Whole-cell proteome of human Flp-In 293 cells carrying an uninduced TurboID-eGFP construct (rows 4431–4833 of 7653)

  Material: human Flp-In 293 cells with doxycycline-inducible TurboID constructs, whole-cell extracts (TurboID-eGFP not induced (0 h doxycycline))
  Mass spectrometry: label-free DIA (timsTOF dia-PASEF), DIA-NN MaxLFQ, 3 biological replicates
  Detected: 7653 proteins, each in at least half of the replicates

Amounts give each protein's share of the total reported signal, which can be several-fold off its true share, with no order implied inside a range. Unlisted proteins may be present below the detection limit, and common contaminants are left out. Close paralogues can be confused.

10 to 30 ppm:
  ACOX3
  ACVR1B
  ADAT2
  ADIPOR1
  AEBP2
  AGAP3
  AGFG2
  AGK
  AGO2
  AKT3
  ALAS1
  ANKRD27
  ANKRD50
  APBB1
  APOO
  ARF1
  ARFGEF2
  ARHGAP10
  ARHGAP19
  ARHGEF12
  ARID4B
  ARL6IP1
  ARL6IP4
  ARL6IP5
  ARMC5
  ARMCX3
  ASB3
  ASPH
  ASTE1
  ATE1
  ATG5
  ATP2C1
  ATR
  ATRX
  AVEN
  BLM
  BLOC1S5
  BMI1
  BMPR1A
  BORCS7
  BRAP
  C2orf49
  C2orf76
  C7orf25
  CAMK2G
  CAMKK2
  CAMSAP2
  CAMSAP3
  CASC3
  CASP6
  CBLL1
  CBX2
  CBX8
  CC2D1B
  CCDC117
  CCDC127
  CCDC138
  CCDC59
  CD151
  CD81
  CDC26
  CDC42BPB
  CDC7
  CDCA7L
  CDK13
  CDK5RAP1
  CDX2
  CENPB
  CENPM
  CEP192
  CEP76
  CHD7
  CHD8
  CHLSN
  CHN1
  CHST14
  CISD2
  CLCN7
  COQ5
  COX7A2L
  CPLX1
  CRMP1
  CROT
  CTDP1
  CTU1
  CYB5R4
  DAGLB
  DCAF11
  DCP1B
  DGKH
  DHRS4
  DHX34
  DMAC2
  DNAJC11
  DNTTIP1
  DOCK4
  DONSON
  DPH6
  DROSHA
  DTWD2
  DUS1L
  DUS2
  DUSP14
  DYNC2LI1
  E2F4
  ECT2
  EEF1AKMT2
  EFHD1
  EIF1B
  ELOA
  ELOVL5
  ELP4
  EMC3
  EMC6
  ENOSF1
  ENPEP
  EPS8
  ERAP1
  ERGIC2
  ERGIC3
  ERICH5
  ERLIN1
  ESRP2
  ESS2
  ETHE1
  EXOC6B
  FAM111B
  FAM168A
  FAM53C
  FBN2
  FBRS
  FBXO21
  FBXO3
  FBXO4
  FGFR1
  FOCAD
  FRYL
  FUCA2
  FYTTD1
  GATA6
  GATB
  GDAP2
  GFER
  GKAP1
  GLDC
  GM2A
  GNB5
  GNPDA2
  GOLGA4
  GOLM2
  GOSR2
  GPAA1
  GPSM1
  GRK2
  GTPBP2
  GTPBP3
  HAUS1
  HIP1
  HMOX1
  HOXB9
  IFT74
  IL10RB
  IL6ST
  ING3
  ING5
  INIP
  INPP5B
  INTS6
  IQSEC1
  ITFG1
  KDM2B
  KDM3A
  KDM5C
  KDM6A
  KIDINS220
  KLHL11
  KMT2A
  KPNA5
  KYAT1
  L1RE1
  L3MBTL3
  LARS2
  LATS1
  LEPR
  LETM1
  LGALS8
  LMOD1
  LNX2
  LONRF2
  LRCH1
  LRRC57
  LYN
  LYSMD1
  MAGT1
  MALT1
  MAP2K3
  MAPKAPK2
  MAPRE3
  MCM3AP
  MCM8
  MDP1
  MEAF6
  MED14
  MED8
  MEF2D
  METTL9
  MFN1
  MID1
  MIEF1
  MMACHC
  MOB2
  MPZL1
  MRPL30
  MRPL35
  MRPL51
  MRPS15
  MSL1
  MSRB3
  MTARC1
  MTERF3
  MTFR1L
  MTM1
  MVK
  MYC
  MYL6B
  NAA30
  NBAS
  NBEA
  NCK1
  NCKIPSD
  NCOA7
  NCOR1
  NDFIP1
  NDFIP2
  NDRG2
  NDUFC2
  NECTIN2
  NEURL4
  NIT1
  NKAP
  NNT
  NOMO1
  NRBF2
  NSL1
  NSMCE4A
  NUBPL
  NUDT15
  NUDT4
  OBI1
  OSTM1
  OTUD4
  OXNAD1
  P3H3
  P4HA2
  PAGR1
  PBXIP1
  PCBD2
  PCDHGB5
  PCGF5
  PDE4DIP
  PDE6D
  PDPK1
  PDPR
  PEX3
  PFKFB3
  PHLPP2
  PIK3CA
  PIK3R1
  PIKFYVE
  PKLR
  PLGRKT
  PLXNA1
  POLE2
  PPM1E
  PPP1R13B
  PPP2R2D
  PREB
  PRKAA2
  PSME4
  PSTPIP2
  PTPRD
  PTPRG
  PUM2
  PUS3
  PYROXD1
  RAB11FIP2
  RAB6B
  RAB9A
  RAD1
  RANBP10
  RAP2B
  RARS2
  RAVER2
  RBM15B
  RBP1
  RBPJ
  RBSN
  RCC1L
  REEP4
  REL
  RFX1
  RINT1
  RIOX2
  RNF126
  RNF213
  RNPC3
  RPAP2
  RPUSD2
  RRAGA
  RTL8B
  RTTN
  RUFY2
  SAPCD2
  SCNM1
  SCO1
  SDHAF3
  SDSL
  SELENBP1
  SENP8
  SEPHS2
  SESN1
  SETD2
  SETMAR
  SFXN2
  SH3GL2
  SHPRH
  SKI
  SLC16A1
  SLC27A4
  SLC43A2
  SORBS1
  SORL1
  SPIN1
  SPINT2
  SPNS1
  SS18
  STK10
  STMN3
  STT3B
  STX18
  SUPT20H
  SV2A
  SYNE2
  SYNGR1
  TAF5
  TAF6
  TAF6L
  TAPBP
  TCF20
  TDRD3
  TGFBR1
  THBS1
  THEM4
  TIMM29
  TMEM106B
  TMEM126A
  TMEM33
  TMTC3
  TNIP1
  TOM1L2
  TOMM5
  TOMM6
  TRAF3IP1
  TRAF7
  TRAPPC13
  TRAPPC6A
  TRIM9
  TRUB2
  TSC22D1
  TSEN54
  TTC21B
  TTF1
  TTI2
  TUT1
  TXNRD2
  TYRO3
  UACA
  UBAP1
  UBR1
  UQCC3
  UQCC6
  USP22
  UTP11
  VCPIP1
  VMA22
  VPS11
  VPS18
  VPS33B
  VPS37C
  WDFY1
  WDFY3
  WDR89
  WRAP73
  XPO6
  YIPF5
  ZBTB10
  ZBTB2
  ZFP36L2
  ZFYVE21
  ZGPAT
  ZNF592
  ZNF687
  ZSWIM8